BUB1 – Spindle assembly checkpoint serine/threonine-protein kinase BUB1, Saccharomyces cerevisiae

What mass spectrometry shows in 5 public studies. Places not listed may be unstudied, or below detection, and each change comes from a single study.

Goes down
• chromatin fraction of alpha-factor G1-arrested Saccharomyces cerevisiae cells; Zeocin vs untreated, in wild-type cells: 1.3× (n=3)

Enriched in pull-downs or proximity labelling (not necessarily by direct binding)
• affinity purifications of Sgo1-6His-3Flag from Saccharomyces cerevisiae cells arrested in benomyl vs affinity purifications from Saccharomyces cerevisiae cells arrested in benomyl; Sgo1-6His-3Flag pull-down vs untagged control: quantified only in wild-type Sgo1 (n=3)
• anti-FLAG pull-downs of Sgo1-6His-3FLAG from benomyl-arrested Saccharomyces cerevisiae cells vs anti-FLAG pull-downs of untagged Sgo1 from benomyl-arrested Saccharomyces cerevisiae cells; Sgo1-FLAG pull-down vs untagged control: quantified only in wild type (n=5)

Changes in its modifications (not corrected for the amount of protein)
• S539 phosphorylation (P41695): Saccharomyces cerevisiae cells grown in synthetic dextrose complete medium; rapamycin for 1 h vs untreated, in npr1 deletion cells: 1.6× lower (n=3)
• S539 phosphorylation (P41695): Saccharomyces cerevisiae wild-type cells grown in synthetic dextrose complete medium; nitrogen starvation vs exponential growth, wild type: 2× lower (n=6)
• S540 phosphorylation (P41695): Saccharomyces cerevisiae wild-type cells grown in synthetic dextrose complete medium; nitrogen starvation vs exponential growth, wild type: 1.6× lower (n=6)
• T453 phosphorylation (P41695): Saccharomyces cerevisiae wild-type cells grown in synthetic dextrose complete medium; nitrogen starvation vs exponential growth, wild type: 1.7× higher (n=6)
• T509 phosphorylation (P41695): Saccharomyces cerevisiae wild-type cells grown in synthetic dextrose complete medium; nitrogen starvation vs exponential growth, wild type: 2.5× lower (n=6)